== yfgD (Arsenate reductase), Pseudomonas putida [Q88MC8] ==

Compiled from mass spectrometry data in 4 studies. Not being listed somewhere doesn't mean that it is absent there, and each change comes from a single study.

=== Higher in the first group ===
- 30 mM NaF vs no NaF in PP_3125 deletion, in Pseudomonas putida KT2440 cells in early exponential growth: 3.3-fold (n=3)
- 50 uM PQQ vs DMSO, start-phase culture, in Pseudomonas putida KT2440 cells: 1.9-fold (n=4)

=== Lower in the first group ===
- p-coumarate added to D-alanine and L-malate vs D-alanine and L-malate alone, in engineered Pseudomonas putida KT2440 strain grown in M9 minimal medium: 3.2-fold (n=3)
- isoprenol vs no isoprenol, in Pseudomonas putida KT2440 strain HGL0638 cultured in M9 glucose medium: 2.1-fold (n=3)